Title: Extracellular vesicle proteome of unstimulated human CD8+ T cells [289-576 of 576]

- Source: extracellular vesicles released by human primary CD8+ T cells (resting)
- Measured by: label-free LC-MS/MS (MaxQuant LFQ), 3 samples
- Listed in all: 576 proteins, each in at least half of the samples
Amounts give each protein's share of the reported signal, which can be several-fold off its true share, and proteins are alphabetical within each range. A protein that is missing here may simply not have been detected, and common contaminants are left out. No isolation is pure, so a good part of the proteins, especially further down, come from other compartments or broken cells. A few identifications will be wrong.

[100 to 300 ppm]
- ACLY (ATP-citrate synthase) [P53396]  usual location: cytoplasm and cytosol
- ACTR1A (Alpha-centractin) [P61163]  usual location: cytoplasm and cytoskeleton
- AHCY (Adenosylhomocysteinase) [P23526]  usual location: cytoplasm and melanosome
- ALDOC (Fructose-bisphosphate aldolase C) [P09972]
- APRT (Adenine phosphoribosyltransferase) [P07741]  usual location: cytoplasm
- ARPC5L (Actin-related protein 2/3 complex subunit 5-like protein) [Q9BPX5]  usual location: cytoplasm and cytoskeleton
- ATIC (Bifunctional purine biosynthesis protein ATIC) [P31939]  usual location: cytoplasm and cytosol
- ATP2B4 (Plasma membrane calcium-transporting ATPase 4) [P23634]  usual location: cell membrane and cell projection
- CAB39 (Calcium-binding protein 39) [Q9Y376]  usual location: cytoplasm
- CAND1 (Cullin-associated NEDD8-dissociated protein 1) [Q86VP6]  usual location: cytoplasm and nucleus
- CAPZA2 (F-actin-capping protein subunit alpha-2) [P47755]
- CAT (Catalase) [P04040]  usual location: peroxisome
- CD59 (CD59 glycoprotein) [P13987]  usual location: cell membrane and secreted
- CD74 (HLA class II histocompatibility antigen gamma chain) [P04233]  usual location: cell membrane and endoplasmic reticulum
- CHMP4B (Charged multivesicular body protein 4b) [Q9H444]  usual location: cytoplasm and cytosol
- CLTA (Clathrin light chain A) [P09496]  usual location: cytoplasmic vesicle membrane and membrane
- CNDP2 (Cytosolic non-specific dipeptidase) [Q96KP4]  usual location: cytoplasm
- CNP (2',3'-cyclic-nucleotide 3'-phosphodiesterase) [P09543]  usual location: membrane and melanosome
- COPB2 (Coatomer subunit beta') [P35606]  usual location: cytoplasm and cytosol
- CORO7 (Coronin-7) [P57737]  usual location: Golgi and cytoplasmic vesicle
- CPNE3 (Copine-3) [O75131]  usual location: nucleus and cytoplasm
- CSK (Tyrosine-protein kinase CSK) [P41240]  usual location: cytoplasm and cell membrane
- CSTB (Cystatin-B) [P04080]  usual location: cytoplasm and nucleus
- CTSB (Cathepsin B) [P07858]  usual location: lysosome and melanosome
- CTSC (Dipeptidyl peptidase 1) [P53634]  usual location: lysosome
- CTSD (Cathepsin D) [P07339]  usual location: lysosome and melanosome
- CYBB (NADPH oxidase 2) [P04839]  usual location: cell membrane
- CYRIB (CYFIP-related Rac1 interactor B) [Q9NUQ9]  usual location: membrane and mitochondrion
- DARS1 (Aspartate--tRNA ligase, cytoplasmic) [P14868]  usual location: cytoplasm and cytosol
- DBNL (Drebrin-like protein) [Q9UJU6]  usual location: cytoplasm and cytoskeleton
- DDB1 (DNA damage-binding protein 1) [Q16531]  usual location: cytoplasm and nucleus
- DEF6 (Differentially expressed in FDCP 6 homolog) [Q9H4E7]  usual location: cytoplasm and cell membrane
- DHX9 (ATP-dependent RNA helicase A) [Q08211]  usual location: nucleus and nucleoplasm
- DIAPH1 (Protein diaphanous homolog 1) [O60610]  usual location: cell membrane and cell projection
- DOCK10 (Dedicator of cytokinesis protein 10) [Q96BY6]  usual location: nucleus and cytoplasm
- DOCK8 (Dedicator of cytokinesis protein 8) [Q8NF50]  usual location: cytoplasm and cell membrane
- DPYSL2 (Dihydropyrimidinase-related protein 2) [Q16555]  usual location: cytoplasm and cytosol
- DSP (Desmoplakin) [P15924]  usual location: cell junction and desmosome
- EIF3C/EIF3CL (Eukaryotic translation initiation factor 3 subunit C) [Q99613]  usual location: cytoplasm
- EIF5A/EIF5AL1 (Eukaryotic translation initiation factor 5A-1) [P63241]  usual location: cytoplasm and nucleus
- EVL (Ena/VASP-like protein) [Q9UI08]  usual location: cytoplasm and cytoskeleton
- FABP5 (Fatty acid-binding protein 5) [Q01469]  usual location: cytoplasm and nucleus
- FYN (Tyrosine-protein kinase Fyn) [P06241]  usual location: cytoplasm and nucleus
- G6PD (Glucose-6-phosphate 1-dehydrogenase) [P11413]  usual location: cytoplasm and cytosol
- GIMAP4 (GTPase IMAP family member 4) [Q9NUV9]  usual location: cytoplasm and cytosol
- GMFG (Glia maturation factor gamma) [O60234]
- GNA13 (Guanine nucleotide-binding protein subunit alpha-13) [Q14344]  usual location: cell membrane and melanosome
- GPSM3 (G-protein-signaling modulator 3) [Q9Y4H4]  usual location: cytoplasm
- GRB2 (Growth factor receptor-bound protein 2) [P62993]  usual location: nucleus and cytoplasm
- GSR (Glutathione reductase, mitochondrial) [P00390]  usual location: mitochondrion and cytoplasm
- H1-10 (Histone H1.10) [Q92522]  usual location: nucleus and chromosome
- HCLS1 (Hematopoietic lineage cell-specific protein) [P14317]  usual location: membrane and cytoplasm
- HLA-DPB1 (HLA class II histocompatibility antigen, DP beta 1 chain) [P04440]  usual location: cell membrane and endoplasmic reticulum
- HNRNPA1/HNRNPA1L2/HNRNPA1L3 (Heterogeneous nuclear ribonucleoprotein A1) [P09651]  usual location: nucleus and cytoplasm
- HNRNPC (Heterogeneous nuclear ribonucleoproteins C1/C2) [P07910]  usual location: nucleus
- HNRNPH1 (Heterogeneous nuclear ribonucleoprotein H) [P31943]  usual location: nucleus and nucleoplasm
- HSPA4 (Heat shock 70 kDa protein 4) [P34932]  usual location: cytoplasm
- ICAM2 (Intercellular adhesion molecule 2) [P13598]  usual location: membrane and cell projection
- IFITM2 (Interferon-induced transmembrane protein 2) [Q01629]  usual location: cell membrane and lysosome
- IL16 (Pro-interleukin-16) [Q14005]  usual location: secreted and cytoplasm
- ITGAX (Integrin alpha-X) [P20702]  usual location: membrane
- ITGB7 (Integrin beta-7) [P26010]  usual location: cell membrane
- JCHAIN (Immunoglobulin J chain) [P01591]  usual location: secreted
- KPNB1 (Importin subunit beta-1) [Q14974]  usual location: cytoplasm and nucleus
- LASP1 (LIM and SH3 domain protein 1) [Q14847]  usual location: cytoplasm and cell cortex
- LSR (Lipolysis-stimulated lipoprotein receptor) [Q86X29]  usual location: cell membrane and cell junction
- LYN (Tyrosine-protein kinase Lyn) [P07948]  usual location: cell membrane and nucleus
- M6PR (Cation-dependent mannose-6-phosphate receptor) [P20645]  usual location: lysosome
- MARCKSL1 (MARCKS-related protein) [P49006]  usual location: cytoplasm and cytoskeleton
- MDH1 (Malate dehydrogenase, cytoplasmic) [P40925]  usual location: cytoplasm and cytosol
- MINK1 (Misshapen-like kinase 1) [Q8N4C8]  usual location: cytoplasm and postsynaptic density
- MOB1B/MOB1A (MOB kinase activator 1B) [Q7L9L4]  usual location: cytoplasm and nucleus
- MYO1F (Unconventional myosin-If) [O00160]
- NAGK (N-acetyl-D-glucosamine kinase) [Q9UJ70]
- NIBAN1 (Protein Niban 1) [Q9BZQ8]  usual location: cytoplasm and membrane
- NME2 (Nucleoside diphosphate kinase B) [P22392]  usual location: cytoplasm and cell projection
- NRAS (GTPase NRas) [P01111]  usual location: cell membrane and Golgi
- P4HB (Protein disulfide-isomerase) [P07237]  usual location: endoplasmic reticulum and melanosome
- PAICS (Bifunctional phosphoribosylaminoimidazole carboxylase/phosphoribosylaminoimidazole succinocarboxamide synthetase) [P22234]
- PARK7 (Parkinson disease protein 7) [Q99497]  usual location: cell membrane and cytoplasm
- PCBP1 (Poly(rC)-binding protein 1) [Q15365]  usual location: nucleus and cytoplasm
- PECAM1 (Platelet endothelial cell adhesion molecule) [P16284]  usual location: cell membrane and membrane raft
- PFKL (ATP-dependent 6-phosphofructokinase, liver type) [P17858]  usual location: cytoplasm
- PFKP (ATP-dependent 6-phosphofructokinase, platelet type) [Q01813]  usual location: cytoplasm
- PGD (6-phosphogluconate dehydrogenase, decarboxylating) [P52209]  usual location: cytoplasm
- PLEK (Pleckstrin) [P08567]
- PNP (Purine nucleoside phosphorylase) [P00491]  usual location: cytoplasm
- PPP2CA/PPP2CB (Serine/threonine-protein phosphatase 2A catalytic subunit alpha isoform) [P67775]  usual location: cytoplasm and nucleus
- PPP2R1A (Serine/threonine-protein phosphatase 2A 65 kDa regulatory subunit A alpha isoform) [P30153]  usual location: cytoplasm and nucleus
- PRDX2 (Peroxiredoxin-2) [P32119]  usual location: cytoplasm
- PRDX6 (Peroxiredoxin-6) [P30041]  usual location: cytoplasm and lysosome
- PRMT1 (Protein arginine N-methyltransferase 1) [Q99873]  usual location: nucleus and nucleoplasm
- PSMD13 (26S proteasome non-ATPase regulatory subunit 13) [Q9UNM6]
- PSMD2 (26S proteasome non-ATPase regulatory subunit 2) [Q13200]
- PTPRA (Receptor-type tyrosine-protein phosphatase alpha) [P18433]  usual location: cell membrane and cell junction
- RAB10 (Ras-related protein Rab-10) [P61026]  usual location: cytoplasmic vesicle membrane and Golgi
- RAB14 (Ras-related protein Rab-14) [P61106]  usual location: recycling endosome and early endosome membrane
- RAB1A (Ras-related protein Rab-1A) [P62820]  usual location: Golgi and endoplasmic reticulum
- RALA (Ras-related protein Ral-A) [P11233]  usual location: cell membrane and cleavage furrow
- RALB (Ras-related protein Ral-B) [P11234]  usual location: cell membrane and midbody
- RAP1A (Ras-related protein Rap-1A) [P62834]  usual location: cell membrane and cytoplasm
- RAP2B (Ras-related protein Rap-2b) [P61225]  usual location: recycling endosome membrane
- RHOF (Rho-related GTP-binding protein RhoF) [Q9HBH0]  usual location: cell membrane and cytoplasm
- RIPOR2 (Rho family-interacting cell polarization regulator 2) [Q9Y4F9]  usual location: cytoplasm and cytoskeleton
- RPL10 (Ribosomal protein L10) [F8W7C6]
- RPL10A (Large ribosomal subunit protein uL1) [P62906]  usual location: cytoplasm
- RPL13 (Large ribosomal subunit protein eL13) [P26373]  usual location: cytoplasm
- RPL14 (Large ribosomal subunit protein eL14) [P50914]  usual location: cytoplasm
- RPL17 (Large ribosomal subunit protein uL22) [P18621]  usual location: cytoplasm
- RPL18A (Large ribosomal subunit protein eL20) [Q02543]  usual location: cytoplasm
- RPL27A (Large ribosomal subunit protein uL15) [P46776]  usual location: cytoplasm
- RPL28 (Large ribosomal subunit protein eL28) [P46779]  usual location: cytoplasm
- RPL31 (Large ribosomal subunit protein eL31) [P62899]  usual location: cytoplasm
- RPL9 (Large ribosomal subunit protein uL6) [P32969]  usual location: cytoplasm
- RPS10 (Small ribosomal subunit protein eS10) [P46783]  usual location: cytoplasm and nucleus
- RPS11 (Small ribosomal subunit protein uS17) [P62280]  usual location: cytoplasm and nucleus
- RPS12 (Small ribosomal subunit protein eS12) [P25398]  usual location: cytoplasm and nucleus
- RPS13 (Small ribosomal subunit protein uS15) [P62277]  usual location: cytoplasm and nucleus
- RPS14 (Small ribosomal subunit protein uS11) [P62263]  usual location: cytoplasm and nucleus
- RPS19 (Small ribosomal subunit protein eS19) [P39019]  usual location: cytoplasm and nucleus
- RPS20 (Small ribosomal subunit protein uS10) [P60866]  usual location: cytoplasm
- RPS23 (Small ribosomal subunit protein uS12) [P62266]  usual location: cytoplasm and cytosol
- RPS26/RPS26P11 (Small ribosomal subunit protein eS26) [P62854]  usual location: cytoplasm and cytosol
- RRAS2 (Ras-related protein R-Ras2) [P62070]  usual location: cell membrane and Golgi
- S100A8 (Protein S100-A8) [P05109]  usual location: secreted and cytoplasm
- SELL (L-selectin) [P14151]  usual location: cell membrane
- SEPTIN6 (Septin-6) [Q14141]  usual location: cytoplasm and cytoskeleton
- SEPTIN9 (Septin-9) [Q9UHD8]  usual location: cytoplasm and cytoskeleton
- SERPINB1 (Leukocyte elastase inhibitor) [P30740]  usual location: secreted and cytoplasm
- SERPINB9 (Serpin B9) [P50453]  usual location: cytoplasm
- SLAMF6 (SLAM family member 6) [Q96DU3]  usual location: cell membrane
- SLC16A3 (Monocarboxylate transporter 4) [O15427]  usual location: cell membrane and basolateral cell membrane
- SLC2A3/SLC2A14 (Solute carrier family 2, facilitated glucose transporter member 3) [P11169]  usual location: cell membrane and perikaryon
- SNAP23 (Synaptosomal-associated protein 23) [O00161]  usual location: cell membrane and synapse
- SSBP1 (Single-stranded DNA-binding protein, mitochondrial) [Q04837]  usual location: mitochondrion
- STX4 (Syntaxin-4) [Q12846]  usual location: cell membrane and cell projection
- STXBP3 (Syntaxin-binding protein 3) [O00186]  usual location: cytoplasm and cytosol
- SYNGR2 (Synaptogyrin-2) [O43760]  usual location: cytoplasmic vesicle membrane and cytoplasmic vesicle
- TALDO1 (Transaldolase) [P37837]  usual location: nucleus and cytoplasm
- TBC1D10A (TBC1 domain family member 10A) [Q9BXI6]  usual location: cell projection and microvillus
- TMC6 (Transmembrane channel-like protein 6) [Q7Z403]  usual location: endoplasmic reticulum and Golgi
- TMSB4X (Thymosin beta-4) [P62328]  usual location: cytoplasm and cytoskeleton
- TPP1 (Tripeptidyl-peptidase 1) [O14773]  usual location: lysosome and melanosome
- TRAC/TRA (T cell receptor alpha chain constant) [P01848]  usual location: cell membrane
- TWF2 (Twinfilin-2) [Q6IBS0]  usual location: cytoplasm and cytoskeleton
- TXN (Thioredoxin) [P10599]  usual location: nucleus and cytoplasm
- TYMP (Thymidine phosphorylase) [P19971]
- UBE2N/UBE2NL (Ubiquitin-conjugating enzyme E2 N) [P61088]  usual location: nucleus and cytoplasm
- VCL (Vinculin) [P18206]  usual location: cell membrane and cell junction
- YWHAH (14-3-3 protein eta) [Q04917]

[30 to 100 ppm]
- ACAP1 (Arf-GAP with coiled-coil, ANK repeat and PH domain-containing protein 1) [Q15027]  usual location: recycling endosome membrane
- AKR1B1 (Aldo-keto reductase family 1 member B1) [P15121]  usual location: cytoplasm
- ALDH16A1 (Aldehyde dehydrogenase family 16 member A1) [Q8IZ83]
- AP2A1 (AP-2 complex subunit alpha-1) [O95782]  usual location: cell membrane and membrane
- AP2B1 (AP-2 complex subunit beta) [P63010]  usual location: cell membrane and membrane
- APEH (Acylamino-acid-releasing enzyme) [P13798]  usual location: cytoplasm
- ARF4 (ADP-ribosylation factor 4) [P18085]  usual location: Golgi and membrane
- ARHGAP25 (Rho GTPase-activating protein 25) [P42331]
- ARHGAP45 (Rho GTPase-activating protein 45) [Q92619]  usual location: cytoplasm and cell projection
- ARHGEF1 (Rho guanine nucleotide exchange factor 1) [Q92888]  usual location: cytoplasm and membrane
- ARRDC1 (Arrestin domain-containing protein 1) [Q8N5I2]  usual location: cell membrane
- ATP5F1B (ATP synthase F(1) complex subunit beta, mitochondrial) [P06576]  usual location: mitochondrion
- ATP6V1A (V-type proton ATPase catalytic subunit A) [P38606]  usual location: cytoplasm and cytosol
- ATP6V1B2 (V-type proton ATPase subunit B, brain isoform) [P21281]  usual location: apical cell membrane and melanosome
- BTN3A3 (Butyrophilin subfamily 3 member A3) [O00478]  usual location: cell membrane
- BUB3 (Mitotic checkpoint protein BUB3) [O43684]  usual location: nucleus and chromosome
- CAD (Multifunctional protein CAD) [P27708]  usual location: cytoplasm and nucleus
- CAPN1 (Calpain-1 catalytic subunit) [P07384]  usual location: cytoplasm and cell membrane
- CAPN2 (Calpain-2 catalytic subunit) [P17655]  usual location: cytoplasm and cell membrane
- CAPNS1 (Calpain small subunit 1) [P04632]  usual location: cytoplasm and cell membrane
- CBR1 (Carbonyl reductase [NADPH] 1) [P16152]  usual location: cytoplasm
- CD19 (B-lymphocyte antigen CD19) [P15391]  usual location: cell membrane and membrane raft
- CLC (Galectin-10) [Q05315]  usual location: cytoplasm and cytosol
- CNN2 (Calponin-2) [Q99439]
- COPA (Coatomer subunit alpha) [P53621]  usual location: cytoplasm and Golgi
- COPB1 (Coatomer subunit beta) [P53618]  usual location: cytoplasm and Golgi
- COPG1 (Coatomer subunit gamma-1) [Q9Y678]  usual location: cytoplasm and Golgi
- CRYZ (Quinone oxidoreductase) [Q08257]  usual location: cytoplasm
- CS (Citrate synthase, mitochondrial) [O75390]  usual location: mitochondrion
- DBI (Acyl-CoA-binding protein) [P07108]  usual location: endoplasmic reticulum and Golgi
- DDX39B (Spliceosome RNA helicase DDX39B) [Q13838]  usual location: nucleus and cytoplasm
- DLST (Dihydrolipoyllysine-residue succinyltransferase component of 2-oxoglutarate dehydrogenase complex, mitochondrial) [P36957]  usual location: mitochondrion and nucleus
- DNAJA2 (DnaJ homolog subfamily A member 2) [O60884]  usual location: membrane
- DNM2 (Dynamin-2) [P50570]  usual location: cytoplasm and cytoskeleton
- DNPEP (Aspartyl aminopeptidase) [Q9ULA0]  usual location: cytoplasm
- DOCK11 (Dedicator of cytokinesis protein 11) [Q5JSL3]
- DOCK2 (Dedicator of cytokinesis protein 2) [Q92608]  usual location: endomembrane system and cytoplasm
- DSTN (Destrin) [P60981]
- EEF1D (Elongation factor 1-delta) [P29692]  usual location: nucleus
- EIF2S3/EIF2S3B (Eukaryotic translation initiation factor 2 subunit 3) [P41091]  usual location: cytoplasm and cytosol
- EIF3A (Eukaryotic translation initiation factor 3 subunit A) [Q14152]  usual location: cytoplasm
- EIF3B (Eukaryotic translation initiation factor 3 subunit B) [P55884]  usual location: cytoplasm and stress granule
- EPRS1 (Bifunctional glutamate/proline--tRNA ligase) [P07814]  usual location: cytoplasm and cytosol
- ESD (S-formylglutathione hydrolase) [P10768]  usual location: cytoplasm and cytoplasmic vesicle
- F11R (Junctional adhesion molecule A) [Q9Y624]  usual location: cell junction and tight junction
- FDPS (Farnesyl pyrophosphate synthase) [P14324]  usual location: cytoplasm
- FNBP1 (Formin-binding protein 1) [Q96RU3]  usual location: cytoplasm and cytoskeleton
- FYB1 (FYN-binding protein 1) [O15117]  usual location: cytoplasm and nucleus
- GANAB (Neutral alpha-glucosidase AB) [Q14697]  usual location: endoplasmic reticulum and Golgi
- GBP1 (Guanylate-binding protein 1) [P32455]  usual location: cytoplasmic vesicle membrane and Golgi
- GBP5 (Guanylate-binding protein 5) [Q96PP8]  usual location: cytoplasmic vesicle membrane and Golgi
- GSTO1 (Glutathione S-transferase omega-1) [P78417]  usual location: cytoplasm and cytosol
- HSPB1 (Heat shock protein beta-1) [P04792]  usual location: cytoplasm and nucleus
- HSPE1 (10 kDa heat shock protein, mitochondrial) [P61604]  usual location: mitochondrion
- INPP5D (Phosphatidylinositol 3,4,5-trisphosphate 5-phosphatase 1) [Q92835]  usual location: cytoplasm and cell membrane
- JAK3 (Tyrosine-protein kinase JAK3) [P52333]  usual location: endomembrane system and cytoplasm
- JUP (Junction plakoglobin) [P14923]  usual location: cell junction and adherens junction
- KTN1 (Kinectin) [Q86UP2]  usual location: endoplasmic reticulum
- LAMP1 (Lysosome-associated membrane glycoprotein 1) [P11279]  usual location: lysosome and endosome membrane
- LAMP2 (Lysosome-associated membrane glycoprotein 2) [P13473]  usual location: lysosome and endosome membrane
- LAT (Linker for activation of T-cells family member 1) [O43561]  usual location: cell membrane
- LGALS9/LGALS9C/LGALS9B (Galectin-9) [O00182]  usual location: cytoplasm and nucleus
- LIME1 (Lck-interacting transmembrane adapter 1) [Q9H400]  usual location: cell membrane
- LTA4H (Leukotriene A-4 hydrolase) [P09960]  usual location: cytoplasm
- LY75 (Lymphocyte antigen 75) [O60449]  usual location: membrane
- MPO (Myeloperoxidase) [P05164]  usual location: lysosome
- MTHFD1 (C-1-tetrahydrofolate synthase, cytoplasmic) [P11586]  usual location: cytoplasm
- MYADM (Myeloid-associated differentiation marker) [Q96S97]  usual location: membrane
- NAPA (Alpha-soluble NSF attachment protein) [P54920]  usual location: cell membrane
- NUTF2 (Nuclear transport factor 2) [P61970]  usual location: cytoplasm and cytosol
- OSTF1 (Osteoclast-stimulating factor 1) [Q92882]  usual location: cytoplasm
- OTUB1 (Ubiquitin thioesterase OTUB1) [Q96FW1]  usual location: cytoplasm
- PACSIN2 (Protein kinase C and casein kinase substrate in neurons protein 2) [Q9UNF0]  usual location: cytoplasm and cytoskeleton
- PDCD10 (Programmed cell death protein 10) [Q9BUL8]  usual location: cytoplasm and Golgi
- PEF1 (Peflin) [Q9UBV8]  usual location: cytoplasm and endoplasmic reticulum
- PIP4K2A (Phosphatidylinositol 5-phosphate 4-kinase type-2 alpha) [P48426]  usual location: cell membrane and nucleus
- PLEC (Plectin) [Q15149]  usual location: cytoplasm and cytoskeleton
- PPP1R7 (Protein phosphatase 1 regulatory subunit 7) [Q15435]  usual location: nucleus
- PRDX5 (Peroxiredoxin-5, mitochondrial) [P30044]  usual location: mitochondrion and cytoplasm
- PRKAR1A (cAMP-dependent protein kinase type I-alpha regulatory subunit) [P10644]  usual location: cell membrane
- PRKCB (Protein kinase C beta type) [P05771]  usual location: cytoplasm and nucleus
- PSMC1 (26S proteasome regulatory subunit 4) [P62191]  usual location: cytoplasm and nucleus
- PSMC2 (26S proteasome regulatory subunit 7) [P35998]  usual location: cytoplasm
- PSMC3 (26S proteasome regulatory subunit 6A) [P17980]  usual location: cytoplasm and nucleus
- PSMC4 (26S proteasome regulatory subunit 6B) [P43686]  usual location: cytoplasm and nucleus
- PSMC5 (26S proteasome regulatory subunit 8) [P62195]  usual location: cytoplasm and nucleus
- PSMD1 (26S proteasome non-ATPase regulatory subunit 1) [Q99460]
- PSMD11 (26S proteasome non-ATPase regulatory subunit 11) [O00231]  usual location: nucleus and cytoplasm
- PSMD6 (26S proteasome non-ATPase regulatory subunit 6) [Q15008]
- PSMD8 (26S proteasome non-ATPase regulatory subunit 8) [P48556]
- PYGB (Glycogen phosphorylase, brain form) [P11216]
- RASGRP2 (RAS guanyl-releasing protein 2) [Q7LDG7]  usual location: cytoplasm and cytosol
- RBBP4 (Histone-binding protein RBBP4) [Q09028]  usual location: nucleus and chromosome
- RCSD1 (CapZ-interacting protein) [Q6JBY9]
- RNH1 (Ribonuclease inhibitor) [P13489]  usual location: cytoplasm and nucleus
- RPA1 (Replication protein A 70 kDa DNA-binding subunit) [P27694]  usual location: nucleus and pml body
- RPL24 (Large ribosomal subunit protein eL24) [P83731]  usual location: cytoplasm
- RPL34 (Large ribosomal subunit protein eL34) [P49207]  usual location: cytoplasm and cytosol
- RPL8 (Large ribosomal subunit protein uL2) [P62917]  usual location: cytoplasm
- RPS15A (Small ribosomal subunit protein uS8) [P62244]  usual location: cytoplasm and nucleus
- RPS6 (Small ribosomal subunit protein eS6) [P62753]  usual location: cytoplasm and nucleus
- RPS7 (Small ribosomal subunit protein eS7) [P62081]  usual location: cytoplasm and cytoskeleton
- RRAS (Ras-related protein R-Ras) [P10301]  usual location: cell membrane
- RUVBL1 (RuvB-like 1) [Q9Y265]  usual location: nucleus and nucleoplasm
- SARS1 (Serine--tRNA ligase, cytoplasmic) [P49591]  usual location: cytoplasm and nucleus
- SEPTIN2 (Septin-2) [Q15019]  usual location: cytoplasm and cytoskeleton
- SH3BGRL (Adapter SH3BGRL) [O75368]  usual location: cytoplasm and cytosol
- SKAP1 (Src kinase-associated phosphoprotein 1) [Q86WV1]  usual location: cytoplasm and nucleus
- SLC16A1 (Monocarboxylate transporter 1) [P53985]  usual location: cell membrane and basolateral cell membrane
- SSB (Lupus La protein) [P05455]  usual location: nucleus
- ST13P4/ST13/ST13P5 (Putative protein FAM10A4) [Q8IZP2]  usual location: cytoplasm
- STK24 (Serine/threonine-protein kinase 24) [Q9Y6E0]  usual location: cytoplasm and nucleus
- STK26 (Serine/threonine-protein kinase 26) [Q9P289]  usual location: cytoplasm and Golgi
- STX7 (Syntaxin-7) [O15400]  usual location: early endosome membrane
- TMC8 (Transmembrane channel-like protein 8) [Q8IU68]  usual location: endoplasmic reticulum and Golgi
- TNFAIP3 (Tumor necrosis factor alpha-induced protein 3) [P21580]  usual location: cytoplasm and nucleus
- TRPV2 (Transient receptor potential cation channel subfamily V member 2) [Q9Y5S1]  usual location: cell membrane and cytoplasm
- TSN (Translin) [Q15631]  usual location: cytoplasm and nucleus
- UBE2L3 (Ubiquitin-conjugating enzyme E2 L3) [P68036]  usual location: nucleus and cytoplasm
- VARS1 (Valine--tRNA ligase) [P26640]
- VPS35 (Vacuolar protein sorting-associated protein 35) [Q96QK1]  usual location: cytoplasm and membrane
- VPS37B (Vacuolar protein sorting-associated protein 37B) [Q9H9H4]  usual location: late endosome membrane
- WASF2 (Actin-binding protein WASF2) [Q9Y6W5]  usual location: cytoplasm and cytoskeleton
- XPO1 (Exportin-1) [O14980]  usual location: cytoplasm and nucleus

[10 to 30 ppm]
- AARS1 (Alanine--tRNA ligase, cytoplasmic) [P49588]  usual location: cytoplasm and nucleus
- DYNC1LI1 (Cytoplasmic dynein 1 light intermediate chain 1) [Q9Y6G9]  usual location: cytoplasm and chromosome
- EFTUD2 (116 kDa U5 small nuclear ribonucleoprotein component) [Q15029]  usual location: nucleus
- EIF3E (Eukaryotic translation initiation factor 3 subunit E) [P60228]  usual location: cytoplasm and nucleus
- GARS1 (Glycine--tRNA ligase) [P41250]  usual location: cytoplasm and cell projection
- JAK1 (Tyrosine-protein kinase JAK1) [P23458]  usual location: endomembrane system
- LRRFIP1 (Leucine-rich repeat flightless-interacting protein 1) [Q32MZ4]  usual location: nucleus and cytoplasm
- MOB3A (MOB kinase activator 3A) [Q96BX8]
- PRKDC (DNA-dependent protein kinase catalytic subunit) [P78527]  usual location: nucleus and nucleolus
- PSMD14 (26S proteasome non-ATPase regulatory subunit 14) [O00487]
- RPS6KA3 (Ribosomal protein S6 kinase alpha-3) [P51812]  usual location: nucleus and cytoplasm
- SF3B1 (Splicing factor 3B subunit 1) [O75533]  usual location: nucleus
- SNRNP200 (U5 small nuclear ribonucleoprotein 200 kDa helicase) [O75643]  usual location: nucleus
- STXBP2 (Syntaxin-binding protein 2) [Q15833]